**Proteome of CD31-sorted brain endothelial cells from 3-month-old mice (1 to 262 of 5511)**

Brains from young adult mice were dissociated enzymatically and mechanically. Myelin and red blood cells were removed, and endothelial cells were enriched with magnetic beads against CD31 (Pecam1), a surface protein of endothelium that is also found on some blood leukocytes. The sorted cells were lysed directly, with no culture step, and their proteins were measured by label-free mass spectrometry.

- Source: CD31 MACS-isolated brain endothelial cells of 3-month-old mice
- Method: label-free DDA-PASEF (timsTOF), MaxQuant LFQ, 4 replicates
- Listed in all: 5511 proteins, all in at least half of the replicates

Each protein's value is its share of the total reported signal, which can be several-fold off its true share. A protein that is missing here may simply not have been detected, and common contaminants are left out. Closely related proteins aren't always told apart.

| gene | abundance (%) | detected in |
| --- | --- | --- |
| H1-4 | 1 | 4/4 |
| Actb | 0.7 | 4/4 |
| Atp5f1b | 0.68 | 4/4 |
| Slc2a1 | 0.57 | 4/4 |
| Ppia | 0.54 | 4/4 |
| H1-3 | 0.54 | 4/4 |
| Eef1a1 | 0.52 | 4/4 |
| Gapdh | 0.5 | 4/4 |
| Atp5f1a | 0.46 | 4/4 |
| H1-2 | 0.46 | 4/4 |
| Slc25a5 | 0.45 | 4/4 |
| Hspa8 | 0.45 | 4/4 |
| H4c1 | 0.43 | 4/4 |
| Mdh2 | 0.41 | 4/4 |
| Crip2 | 0.41 | 4/4 |
| Tgm2 | 0.39 | 4/4 |
| Cavin1 | 0.37 | 4/4 |
| Vim | 0.34 | 4/4 |
| Slc25a4 | 0.32 | 4/4 |
| Aldh2 | 0.3 | 4/4 |
| Hmgb1 | 0.29 | 4/4 |
| Actg1 | 0.29 | 4/4 |
| Rps27a/Uba52/Ubb/… | 0.28 | 4/4 |
| Mtco2 | 0.27 | 4/4 |
| Arhgdia | 0.27 | 4/4 |
| Atp5mg | 0.27 | 4/4 |
| Glud1 | 0.26 | 4/4 |
| Itgb1 | 0.26 | 4/4 |
| Ctsd | 0.26 | 4/4 |
| Maoa | 0.25 | 4/4 |
| Ywhaz | 0.25 | 4/4 |
| Hspb1 | 0.25 | 4/4 |
| Slc25a3 | 0.24 | 4/4 |
| Hnrnpa2b1 | 0.24 | 4/4 |
| Atp5pd | 0.24 | 4/4 |
| Pdia3 | 0.24 | 4/4 |
| Ahnak | 0.23 | 4/4 |
| Cs | 0.23 | 4/4 |
| Eno1 | 0.23 | 4/4 |
| Pkm | 0.23 | 4/4 |
| Cox6a1 | 0.21 | 4/4 |
| Ywhae | 0.21 | 4/4 |
| Sod1 | 0.21 | 4/4 |
| Ckb | 0.21 | 4/4 |
| Ephx1 | 0.21 | 4/4 |
| Calr | 0.21 | 4/4 |
| Mdh1 | 0.21 | 4/4 |
| Pgk1 | 0.21 | 4/4 |
| Myl6 | 0.21 | 4/4 |
| Utrn | 0.2 | 4/4 |
| Aco2 | 0.2 | 4/4 |
| Gnb1 | 0.2 | 4/4 |
| Uqcrh | 0.2 | 4/4 |
| Acaa2 | 0.2 | 4/4 |
| Abat | 0.2 | 4/4 |
| Atp5mf | 0.19 | 4/4 |
| Abcb1a | 0.19 | 4/4 |
| Ppp2r5a | 0.19 | 4/4 |
| Vdac1 | 0.19 | 4/4 |
| Hspa5 | 0.19 | 4/4 |
| Tkt | 0.19 | 4/4 |
| H1-5 | 0.19 | 4/4 |
| Cox6b1 | 0.19 | 4/4 |
| Atp1b2 | 0.18 | 4/4 |
| Cav1 | 0.18 | 4/4 |
| Cox5a | 0.18 | 4/4 |
| Slc3a2 | 0.18 | 4/4 |
| Ly6c1/Ly6c2 | 0.17 | 4/4 |
| Cdc42 | 0.17 | 4/4 |
| Anxa5 | 0.17 | 4/4 |
| Crip1 | 0.17 | 4/4 |
| Ppfibp1 | 0.17 | 4/4 |
| Tubb5 | 0.17 | 4/4 |
| Canx | 0.17 | 4/4 |
| Dbi | 0.17 | 4/4 |
| H2bc4/H2bc18/H2bc9/… | 0.17 | 4/4 |
| Gnai2 | 0.17 | 4/4 |
| Tagln2 | 0.17 | 4/4 |
| Gpi | 0.17 | 4/4 |
| Cyb5r3 | 0.16 | 4/4 |
| Hsp90b1 | 0.16 | 4/4 |
| Atp5pb | 0.16 | 4/4 |
| Prdx1 | 0.16 | 4/4 |
| Trappc11 | 0.16 | 4/4 |
| Hsp90ab1 | 0.16 | 4/4 |
| Actbl2 | 0.16 | 4/4 |
| Atp5po | 0.16 | 4/4 |
| Lmna | 0.16 | 4/4 |
| Hspd1 | 0.16 | 4/4 |
| Vcl | 0.16 | 4/4 |
| Hadh | 0.16 | 4/4 |
| Plp1 | 0.16 | 4/4 |
| Actn4 | 0.16 | 4/4 |
| Cfl1 | 0.16 | 4/4 |
| Aldoa | 0.16 | 4/4 |
| Ndufa4 | 0.16 | 4/4 |
| Hadha | 0.15 | 4/4 |
| Slc7a5 | 0.15 | 4/4 |
| Ldha | 0.15 | 4/4 |
| Atp1b1 | 0.15 | 4/4 |
| Tpi1 | 0.15 | 4/4 |
| Gpd2 | 0.15 | 4/4 |
| Hnrnpu | 0.15 | 4/4 |
| Sod2 | 0.15 | 4/4 |
| Ca2 | 0.15 | 4/4 |
| S100a9 | 0.15 | 4/4 |
| Cltc | 0.15 | 4/4 |
| Hspa12b | 0.15 | 4/4 |
| Hnrnpk | 0.15 | 4/4 |
| Syne1 | 0.15 | 4/4 |
| Arfip1 | 0.15 | 4/4 |
| H1-0 | 0.14 | 4/4 |
| Sypl1 | 0.14 | 3/4 |
| Ran | 0.14 | 4/4 |
| Pebp1 | 0.14 | 4/4 |
| Aldh6a1 | 0.14 | 4/4 |
| Rac1 | 0.14 | 4/4 |
| Etfb | 0.14 | 4/4 |
| Uqcrc2 | 0.14 | 4/4 |
| Dpysl2 | 0.13 | 4/4 |
| Clic4 | 0.13 | 4/4 |
| Eef2 | 0.13 | 4/4 |
| Msn | 0.13 | 4/4 |
| Cox6c | 0.13 | 4/4 |
| Atp1a1 | 0.13 | 4/4 |
| Acadl | 0.13 | 4/4 |
| Lmnb1 | 0.13 | 4/4 |
| Sptbn1 | 0.13 | 4/4 |
| Vcp | 0.13 | 4/4 |
| Ywhaq | 0.13 | 4/4 |
| Pfn1 | 0.13 | 4/4 |
| Got2 | 0.13 | 4/4 |
| Asah1 | 0.12 | 4/4 |
| Etfa | 0.12 | 4/4 |
| Impdh1 | 0.12 | 4/4 |
| Tln1 | 0.12 | 4/4 |
| Nherf2 | 0.12 | 4/4 |
| Dld | 0.12 | 4/4 |
| Atp5f1d | 0.12 | 4/4 |
| Hnrnpd | 0.12 | 4/4 |
| Pdhb | 0.12 | 4/4 |
| Mecp2 | 0.12 | 4/4 |
| Cyb5b | 0.12 | 4/4 |
| Flnb | 0.12 | 4/4 |
| Gstp1/Gstp2 | 0.12 | 4/4 |
| P4hb | 0.12 | 4/4 |
| Uqcrc1 | 0.12 | 4/4 |
| Idh2 | 0.12 | 4/4 |
| Sec24b | 0.12 | 4/4 |
| Acat1 | 0.11 | 4/4 |
| Atp1a2 | 0.11 | 4/4 |
| Hnrnpa3 | 0.11 | 4/4 |
| Ndufs8 | 0.11 | 4/4 |
| Cox4i1 | 0.11 | 4/4 |
| Prdx2 | 0.11 | 4/4 |
| Idh3a | 0.11 | 4/4 |
| Sptan1 | 0.11 | 4/4 |
| Tmpo | 0.11 | 4/4 |
| Myh9 | 0.11 | 4/4 |
| Cds2 | 0.11 | 4/4 |
| Prdx5 | 0.11 | 4/4 |
| Tjp1 | 0.11 | 4/4 |
| Atp5me | 0.11 | 4/4 |
| Suclg1 | 0.11 | 4/4 |
| Slc16a1 | 0.11 | 4/4 |
| Hspe1 | 0.11 | 4/4 |
| Hsp90aa1 | 0.11 | 4/4 |
| Vdac2 | 0.11 | 4/4 |
| Gstm1 | 0.11 | 4/4 |
| Sfpq | 0.11 | 4/4 |
| Atox1 | 0.11 | 4/4 |
| Ndufb10 | 0.11 | 4/4 |
| C3 | 0.11 | 4/4 |
| U2surp | 0.11 | 4/4 |
| Psap | 0.11 | 4/4 |
| Gna13 | 0.11 | 4/4 |
| Hp1bp3 | 0.11 | 4/4 |
| S100a8 | 0.11 | 4/4 |
| Gnb2 | 0.1 | 4/4 |
| Vat1 | 0.1 | 4/4 |
| Cyc1 | 0.1 | 4/4 |
| Septin7 | 0.1 | 4/4 |
| Hbb-b1 | 0.1 | 4/4 |
| Park7 | 0.1 | 4/4 |
| Rap1b | 0.1 | 4/4 |
| Atp5pf | 0.1 | 4/4 |
| Erh | 0.099 | 4/4 |
| Uty | 0.099 | 4/4 |
| Actr3 | 0.099 | 4/4 |
| Cgnl1 | 0.098 | 4/4 |
| Gatd3 | 0.098 | 4/4 |
| Rplp0 | 0.097 | 4/4 |
| Ak3 | 0.097 | 4/4 |
| Sdha | 0.097 | 4/4 |
| Dnm2 | 0.096 | 4/4 |
| Pgrmc1 | 0.096 | 4/4 |
| Septin11 | 0.095 | 4/4 |
| Npm1 | 0.095 | 4/4 |
| Anxa3 | 0.094 | 4/4 |
| Clic1 | 0.094 | 4/4 |
| Ldhb | 0.094 | 4/4 |
| Srsf3 | 0.093 | 4/4 |
| Septin2 | 0.093 | 4/4 |
| Xdh | 0.093 | 4/4 |
| Prdx6 | 0.092 | 4/4 |
| Rcn2 | 0.092 | 4/4 |
| Cd81 | 0.092 | 4/4 |
| Podxl | 0.091 | 4/4 |
| Bsg | 0.091 | 4/4 |
| Immt | 0.091 | 4/4 |
| Fh | 0.09 | 4/4 |
| Rpsa | 0.09 | 4/4 |
| Gdi2 | 0.09 | 4/4 |
| Aqp1 | 0.09 | 4/4 |
| Tpm4 | 0.089 | 4/4 |
| Rplp1 | 0.089 | 4/4 |
| Dlat | 0.089 | 4/4 |
| Itga1 | 0.089 | 4/4 |
| Myh11 | 0.088 | 4/4 |
| Ndufs1 | 0.088 | 4/4 |
| Dstn | 0.088 | 4/4 |
| Prdx4 | 0.087 | 4/4 |
| Cycs | 0.087 | 4/4 |
| Actn1 | 0.087 | 4/4 |
| Anp32a | 0.087 | 4/4 |
| Esam | 0.086 | 4/4 |
| Hnrnpc | 0.086 | 4/4 |
| Ndufa3 | 0.085 | 4/4 |
| Hadhb | 0.085 | 4/4 |
| Flna | 0.085 | 4/4 |
| Bcam | 0.085 | 4/4 |
| Maob | 0.084 | 4/4 |
| Clic6 | 0.084 | 4/4 |
| Atp5f1c | 0.084 | 4/4 |
| Esyt1 | 0.083 | 4/4 |
| Pdia6 | 0.083 | 4/4 |
| Echs1 | 0.083 | 4/4 |
| Ywhab | 0.083 | 4/4 |
| Vamp3 | 0.083 | 4/4 |
| Ilk | 0.083 | 4/4 |
| Gsta4 | 0.082 | 4/4 |
| Iqgap1 | 0.082 | 4/4 |
| Tns1 | 0.081 | 4/4 |
| Dlst | 0.081 | 4/4 |
| Cox5b | 0.081 | 4/4 |
| Gnas | 0.081 | 4/4 |
| Pgam1 | 0.08 | 4/4 |
| Etfdh | 0.08 | 4/4 |
| Lasp1 | 0.079 | 4/4 |
| Ogdh | 0.079 | 4/4 |
| Fermt2 | 0.079 | 4/4 |
| Ndufb9 | 0.079 | 4/4 |
| Ndufb4 | 0.078 | 4/4 |
| Eci1 | 0.078 | 4/4 |
| Hnrnpl | 0.078 | 4/4 |
| Arhgdib | 0.078 | 4/4 |
| Pdia4 | 0.078 | 4/4 |
| Aldh5a1 | 0.078 | 4/4 |
| Rplp2 | 0.077 | 4/4 |
| Lmnb2 | 0.077 | 4/4 |
| Cavin2 | 0.076 | 4/4 |
| Pdxk | 0.076 | 4/4 |

The glucose transporter GLUT1 (Slc2a1), a hallmark of blood–brain barrier endothelium, ranks among the most abundant proteins, together with caveolae protein Cavin1, vimentin, transglutaminase 2 and integrin beta-1. Linker histones are prominent because these are whole cells with their nuclei.